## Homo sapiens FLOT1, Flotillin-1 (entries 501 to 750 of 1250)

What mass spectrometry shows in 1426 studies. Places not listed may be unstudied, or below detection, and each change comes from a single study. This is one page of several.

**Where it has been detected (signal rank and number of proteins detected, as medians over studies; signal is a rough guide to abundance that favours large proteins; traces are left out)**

* RS4;11 cells  rank 1700 of 5800 (1 study)
* patient-derived glioblastoma cells  rank 1400 of 4100 (1 study)
* peripheral blood leukocytes  rank 1400 of 4100 (1 study)
* SW480 and SW620 cells  rank 1300 of 3700 (1 study)
* BT-20 cells  rank 1700 of 6000 (2 studies, 670 to 2700)
* gastric cancer cell lines  rank 1900 of 7500 (1 study)
* LS174T cells  rank 1500 of 4700 (2 studies, 1400 to 1600)
* teratoma  rank 1300 of 3400 (1 study)
* U937 cells  rank 1600 of 5400 (6 studies, 460 to 2300)
* bone marrow plasma cells  rank 1500 of 4900 (2 studies, 860 to 2200)
* skin organoid epidermis  rank 1800 of 7100 (1 study)
* coronary artery smooth muscle cells  rank 1300 of 3600 (2 studies, 1000 to 1600)
* KURAMOCHI cells  rank 1600 of 5100 (1 study)
* telencephalic organoids  rank 1700 of 5900 (1 study)
* HPAF-II cells  rank 1600 of 4900 (1 study)
* MNT-1 cells  rank 1700 of 5800 (2 studies, 1500 to 1900)
* A375R cells  rank 1700 of 5600 (1 study)
* activated CD4+ T cells  rank 1300 of 3400 (1 study)
* colorectal cancer organoids  rank 1800 of 6200 (3 studies, 920 to 2100)
* skeletal muscle  rank 1200 of 2700 (11 studies, middle half 1000 to 1500)
* 22Rv1 cells  rank 1600 of 5100 (8 studies, middle half 1200 to 2900)
* RC-K8 cells  rank 2000 of 7800 (1 study)
* LM3 cells  rank 1600 of 5300 (1 study)
* JHOC-5 cells  rank 1900 of 6900 (2 studies, 1300 to 2400)
* LX-2 cells  rank 1900 of 7300 (2 studies, 880 to 3000)
* neural stem cell spheroids  rank 1200 of 2600 (1 study)
* MFM223 and MDA-MB-231 cells  rank 1900 of 6900 (1 study)
* CaOV3 cells  rank 1600 of 5000 (1 study)
* Ishikawa cells  rank 1700 of 5400 (2 studies, 850 to 2500)
* urine  rank 1100 of 2300 (3 studies, 1000 to 1600)
* skin fibroblasts  rank 1400 of 4100 (9 studies, middle half 1400 to 1800)
* CD3+ T cells  rank 1300 of 3100 (1 study)
* HD-MB03 cells  rank 1500 of 4300 (2 studies)
* U1 cells (Homo sapiens with Human immunodeficiency virus 1)  rank 1800 of 6400 (1 study)
* intestinal epithelial cell monolayers  rank 1700 of 5500 (1 study)
* double-positive cells  rank 1700 of 5800 (1 study)
* thyroid  rank 1000 of 2100 (2 studies, 700 to 1400)
* ReN-derived astrocytes  rank 1100 of 2300 (1 study)
* AC16 cells (Homo sapiens with Severe acute respiratory syndrome coronavirus 2)  rank 1500 of 4400 (1 study)
* appendix  rank 1000 of 2000 (1 study)
* SUM159PT cells  rank 1700 of 5600 (5 studies, 620 to 2000)
* neural progenitor cells  rank 1900 of 6500 (4 studies, 760 to 2200)
* intrahepatic cholangiocarcinoma cell lines  rank 1200 of 2700 (1 study)
* pancreatic ductal adenocarcinoma xenograft (Homo sapiens with Mus musculus)  rank 1200 of 2800 (1 study)
* HPNE cells  rank 1600 of 4900 (1 study)
* CD8+ T cells  rank 1200 of 2600 (3 studies, 1000 to 1300)
* pancreas  rank 1600 of 4500 (5 studies, 520 to 2200)
* gastric tumor tissue immune cells  rank 940 of 1600 (1 study)
* HMy2.C1R cells  rank 2100 of 7700 (1 study)
* NCI-H929 cells  rank 2200 of 8500 (1 study)
* VL-17A cells  rank 1800 of 6100 (1 study)
* H1944 cells  rank 1200 of 2700 (1 study)
* gastric tumor tissue  rank 910 of 1500 (1 study)
* T47D cells  rank 1700 of 5200 (6 studies, 880 to 2000)
* C-28/I2 cells  rank 1500 of 3800 (1 study)
* K029A cells  rank 1900 of 6600 (1 study)
* mature scar  rank 890 of 1400 (1 study)
* umbilical cord blood  rank 1100 of 2200 (1 study)
* iPSC-derived midbrain dopaminergic neurons  rank 2000 of 6800 (2 studies, 1700 to 2200)
* SUIT-2 cells  rank 1100 of 2300 (2 studies, 1000 to 1200)
* ventricular zone  rank 1200 of 2600 (1 study)
* SW1463 cells  rank 2200 of 8600 (1 study)
* urothelial cells  rank 2100 of 7500 (1 study)
* carotid atherosclerotic plaque  rank 1600 of 4400 (1 study)
* A431/CCKBR cells  rank 1400 of 3500 (1 study)
* pancreatic stellate cells  rank 1600 of 4200 (1 study)
* cancer cell lines  rank 2000 of 6900 (2 studies, 1300 to 2800)
* RT-112 cells  rank 1200 of 2600 (1 study)
* mitral valve  rank 1300 of 3000 (1 study)
* colorectal tumor  rank 1500 of 4000 (5 studies, 1400 to 2000)
* UPMD2 cells  rank 1400 of 3200 (1 study)
* T-ALL cells  rank 2100 of 7500 (1 study)
* skin  rank 1400 of 3400 (9 studies, middle half 1100 to 1700)
* OCI cells  rank 1300 of 2900 (1 study)
* urothelial cells (Homo sapiens with BK polyomavirus)  rank 2100 of 7500 (1 study)
* left atrium  rank 1800 of 5300 (1 study)
* U2OS cells  rank 1800 of 5400 (17 studies, middle half 1300 to 2000)
* iPS cells  rank 1400 of 3400 (5 studies, 980 to 2000)
* DKFZ-BT40 cells  rank 1900 of 5600 (1 study)
* pleura  rank 1800 of 5500 (1 study)
* BT-549 cells  rank 1900 of 5900 (4 studies, 730 to 2100)
* LNCaP-abl cells  rank 1100 of 1900 (1 study)
* hepatocytes  rank 1500 of 3500 (7 studies, 970 to 2100)
* UM-UC-3 cells  rank 1800 of 5200 (1 study)
* pluripotent stem cell-derived neurons  rank 1600 of 4100 (1 study)
* Huh-7 Lunet cells  rank 1300 of 2700 (1 study)
* HFF-1 cells (Homo sapiens with Monkeypox virus)  rank 1400 of 3000 (1 study)
* enteroids  rank 2000 of 6300 (1 study)
* NB4 cells  rank 1800 of 4900 (2 studies, 1300 to 2200)
* cortical neurons  rank 1200 of 2200 (1 study)
* BxPC-3 cells  rank 1500 of 3400 (2 studies)
* pancreatic stroma  rank 1100 of 2000 (1 study)
* Flp-In 293 cells  rank 2200 of 7700 (1 study)
* placenta  rank 1100 of 2000 (2 studies, 1000 to 1200)
* neurons  rank 1900 of 5800 (1 study)
* CD8+ T cell clones  rank 1400 of 2800 (1 study)
* ACHN cells  rank 1500 of 3400 (1 study)
* PL-21 cells  rank 1900 of 5700 (1 study)
* KG-1 cells  rank 2000 of 6000 (1 study)
* AMO-1 cells  rank 1800 of 5300 (1 study)
* pancreatic islets  rank 1700 of 4700 (3 studies, 820 to 2000)
* LN-18 cells  rank 1200 of 2300 (1 study)
* oral squamous cell carcinoma  rank 1700 of 4600 (1 study)
* brain organoids (Homo sapiens with Oropouche virus)  rank 1900 of 5200 (1 study)
* Ramos cells  rank 1900 of 5500 (4 studies, 1200 to 2300)
* regulatory T cells  rank 1400 of 3100 (1 study)
* meningioma  rank 1200 of 2100 (1 study)
* BLM cells  rank 2300 of 7700 (1 study)
* Ewing sarcoma xenograft tumors (Homo sapiens with Mus musculus)  rank 1900 of 5600 (1 study)
* chorionic villi  rank 1000 of 1500 (1 study)
* SK-HEP-1 cells  rank 1600 of 3600 (1 study)
* OCI-Ly1 cells  rank 2300 of 7900 (1 study)
* HPAC cells  rank 1700 of 4100 (2 studies, 1100 to 2300)
* osteosarcoma cells  rank 2200 of 7100 (1 study)
* iPSC-derived cardiomyocyte differentiation culture  rank 1700 of 4400 (1 study)
* HEK293T cells  rank 2000 of 5600 (38 studies, middle half 1300 to 2500)
* SCC-25 cells  rank 1500 of 3300 (1 study)
* A549 cells (Homo sapiens with Influenza B virus)  rank 1900 of 5300 (1 study)
* HK-2 cells  rank 1800 of 4600 (2 studies, 1100 to 2500)
* SCC13 cells  rank 1700 of 4400 (1 study)
* heart left ventricle  rank 1500 of 3100 (5 studies, 810 to 1700)
* epidermal keratinocytes  rank 1500 of 3400 (2 studies, 1300 to 1800)
* OCI-AML2 cells  rank 1900 of 5200 (2 studies, 1600 to 2200)
* MDA-MB-435 cells  rank 1200 of 2000 (1 study)
* A549-ACE2 cells (Homo sapiens with Severe acute respiratory syndrome coronavirus 2)  rank 2000 of 5700 (3 studies, 880 to 2600)
* MUTZ-3 cells  rank 1700 of 4200 (1 study)
* SKM-1 cells  rank 2100 of 6000 (1 study)
* primary hepatocytes  rank 2000 of 5400 (2 studies, 1400 to 2500)
* myotubes  rank 1600 of 3700 (2 studies, 220 to 3100)
* H226 cells  rank 1500 of 3100 (1 study)
* trophectoderm-like cells  rank 2500 of 8600 (1 study)
* SK-N-BE(2)-C cells  rank 1900 of 4700 (1 study)
* ileum  rank 1600 of 3500 (1 study)
* HepaRG cells  rank 1300 of 2300 (2 studies, 1300 to 1400)
* AGS cells  rank 2000 of 5300 (3 studies, 1700 to 2400)
* 2102Ep cells  rank 1500 of 3200 (1 study)
* PeTa cells  rank 1700 of 3700 (1 study)
* BE(2)-C cells  rank 2000 of 5400 (2 studies, 1800 to 2200)
* LN-229 cells  rank 1200 of 2000 (2 studies, 450 to 2000)
* H1299 cells  rank 2300 of 7300 (3 studies, 1600 to 2500)
* A2780 cells  rank 2400 of 7300 (3 studies, 1900 to 2800)
* A549-ACE2 cells (Homo sapiens with Severe acute respiratory syndrome-related coronavirus)  rank 2100 of 5700 (1 study)
* EGI-1 cells  rank 2100 of 5800 (1 study)
* SEM cells  rank 2500 of 8100 (1 study)
* PSN1 cells  rank 2600 of 8900 (1 study)
* jejunal enteroids  rank 2300 of 6700 (1 study)
* OCI-AML3 cells  rank 1800 of 4300 (3 studies, 1500 to 2100)
* intestine  rank 1400 of 2600 (1 study)
* HEK293T cells (Homo sapiens with Severe acute respiratory syndrome coronavirus 2)  rank 2000 of 5200 (1 study)
* DLD-1 cells  rank 1800 of 4200 (8 studies, middle half 1500 to 2000)
* seminal vesicle  rank 1200 of 1800 (1 study)
* IMR-32 cells  rank 1600 of 3200 (1 study)
* A549-ACE2 cells  rank 2100 of 5700 (3 studies, 790 to 2600)
* pancreatic cancer cell lines  rank 1700 of 3500 (1 study)
* SaOS-2 cells  rank 2400 of 7000 (1 study)
* SK-MEL-147 cells  rank 2500 of 8000 (1 study)
* NT2-D1 cells  rank 2000 of 4800 (1 study)
* soleus muscle  rank 1900 of 4700 (2 studies, 1400 to 2500)
* SIG-M5 cells  rank 2200 of 5800 (1 study)
* SK-N-SH cells (Homo sapiens with Severe acute respiratory syndrome coronavirus 2)  rank 1900 of 4600 (1 study)
* skeletal muscle fibers  rank 1600 of 3200 (1 study)
* head and neck squamous cell carcinoma tumor  rank 2700 of 9200 (1 study)
* 451Lu cells  rank 1800 of 4000 (1 study)
* air-liquid interface bronchial epithelial cultures (Homo sapiens with Rhinovirus C)  rank 1300 of 1900 (1 study)
* paraganglioma  rank 1700 of 3500 (1 study)
* Huh1 cells  rank 2200 of 5900 (2 studies, 2000 to 2400)
* SNU-C5 cells (Homo sapiens with Escherichia coli)  rank 2800 of 9100 (1 study)
* A-498 cells  rank 2100 of 5300 (2 studies, 1700 to 2500)
* EA.hy926 cells  rank 2600 of 7900 (2 studies, 1600 to 3600)
* WaGa cells (Homo sapiens with Merkel cell polyomavirus)  rank 1900 of 4200 (1 study)
* BT-474 cells  rank 2200 of 5600 (3 studies, 830 to 2200)
* medulla oblongata  rank 1600 of 2900 (1 study)
* ovarian clear cell carcinoma cells  rank 2300 of 6100 (1 study)
* AsPC-1 cells  rank 2000 of 4600 (2 studies, 1700 to 2300)
* LOUCY cells  rank 1800 of 3600 (1 study)
* Caki-1 cells  rank 1700 of 3400 (1 study)
* PC-3 and PC-3M cells  rank 1500 of 2600 (1 study)
* LP-1 cells  rank 2700 of 8100 (1 study)
* MOLM-13 cells  rank 2100 of 4800 (4 studies, 800 to 2600)
* premotor cortex  rank 1800 of 3700 (1 study)
* OE33 cells  rank 1800 of 3700 (1 study)
* N/TERT keratinocytes  rank 2100 of 4700 (1 study)
* A375 cells  rank 2400 of 6100 (11 studies, middle half 1900 to 2800)
* bone marrow leukemic blasts  rank 1400 of 2200 (1 study)
* SNU-C5 cells  rank 2700 of 8000 (1 study)
* NCI-H1650 cells  rank 1800 of 3300 (1 study)
* OPM-2 cells  rank 2700 of 8100 (1 study)
* HEK293A cells  rank 2000 of 4400 (1 study)
* macrophages  rank 1800 of 3600 (2 studies, 1300 to 2300)
* HUVEC-CS cells  rank 2300 of 5900 (1 study)
* Panc-1 cells  rank 2500 of 6600 (5 studies, 1300 to 3000)
* epidermis  rank 1600 of 2600 (1 study)
* WPMY-1 cells  rank 1700 of 3100 (1 study)
* iPSC-derived midbrain progenitor cells  rank 2500 of 6700 (1 study)
* SiHa cells (Homo sapiens with Human papillomavirus type 16)  rank 2000 of 3900 (1 study)
* triple-negative breast cancer cells  rank 1500 of 2300 (1 study)
* pluripotent stem cells  rank 2400 of 5600 (1 study)
* SF188 cells  rank 1700 of 2800 (1 study)
* dermal lymphatic endothelial cells  rank 2200 of 4600 (1 study)
* frontal lobe  rank 1700 of 3000 (1 study)
* trophoblast stem cells  rank 2300 of 5200 (2 studies, 1500 to 3100)
* adipose-derived stem cells  rank 1800 of 3100 (1 study)
* bronchial epithelial cells  rank 2000 of 3700 (1 study)
* H4 neuroglioma cells  rank 1900 of 3500 (1 study)
* AML cells  rank 2500 of 6000 (3 studies, 840 to 3500)
* hepatocyte spheroids  rank 1800 of 3200 (3 studies, 1500 to 2000)
* hematopoietic stem cells  rank 1900 of 3500 (1 study)
* SK-MEL-2 cells  rank 2600 of 6600 (1 study)
* diffuse intrinsic pontine glioma cells  rank 1700 of 2600 (1 study)
* cultured breast cell line  rank 2700 of 6900 (1 study)
* ascending colon  rank 1600 of 2300 (1 study)
* UMRC-2 cells  rank 1600 of 2400 (1 study)
* stem cell-derived islets  rank 2300 of 4700 (1 study)
* SGBS preadipocytes  rank 1700 of 2600 (1 study)
* KM12 cells  rank 2500 of 5500 (2 studies)
* CuFi-5 cells  rank 2000 of 3700 (1 study)
* choroid plexus organoids  rank 2700 of 6300 (1 study)
* Kasumi-1 cells  rank 1900 of 3000 (1 study)
* lymphoma cell lines  rank 3300 of 9100 (1 study)
* bone marrow mesenchymal progenitor cells  rank 2100 of 3500 (1 study)
* NCI-H2030 cells  rank 2600 of 5600 (2 studies, 2000 to 3200)
* jejunal mucosa  rank 2800 of 6400 (1 study)
* KBM-7 cells  rank 3100 of 7500 (1 study)
* germinal vesicle oocytes  rank 2800 of 6000 (1 study)
* TEX cells  rank 2900 of 6800 (1 study)
* 92-1 cells  rank 1900 of 2900 (1 study)
* MV4-11 cells  rank 2900 of 6700 (5 studies, 1500 to 4500)
* epidermis of skin equivalent  rank 2200 of 3700 (1 study)
* Jurkat cells  rank 2900 of 6700 (12 studies, middle half 2400 to 3400)
* THP-1 cells  rank 2900 of 6100 (5 studies, 1200 to 4100)
* EOL-1 cells  rank 2800 of 5900 (1 study)
* thymus  rank 2000 of 3100 (1 study)
* ES-2 cells  rank 2600 of 4800 (1 study)
* testis  rank 2900 of 5700 (1 study)
* HCT-15 cells  rank 2900 of 5900 (2 studies, 2400 to 3500)
* JJN-3 cells  rank 3500 of 8400 (1 study)
* urothelial tumoroids  rank 2400 of 3800 (1 study)
* Panc 10.05 cells  rank 2800 of 5500 (1 study)
* HCT116 cells  rank 3000 of 6300 (21 studies, middle half 2700 to 3500)
* colon cancer cells  rank 3000 of 6100 (1 study)
* neuroblastoma cells  rank 2400 of 3800 (1 study)
* BT40 cells  rank 2700 of 4600 (1 study)
* jejunal enterocytes  rank 3100 of 6200 (1 study)
* HSB-2 cells  rank 2300 of 3300 (1 study)
* OMM2.5 cells  rank 2300 of 3400 (1 study)
* monocyte-derived mature dendritic cells (Homo sapiens with Human alphaherpesvirus 2)  rank 2500 of 3900 (1 study)
* ChiPS4 cells  rank 2500 of 3900 (1 study)
* monocyte-derived mature dendritic cells  rank 2500 of 3800 (1 study)
* THP-1 macrophages  rank 3000 of 5500 (5 studies, 2500 to 3800)
* NIH:OVCAR-3 cells  rank 2900 of 4900 (1 study)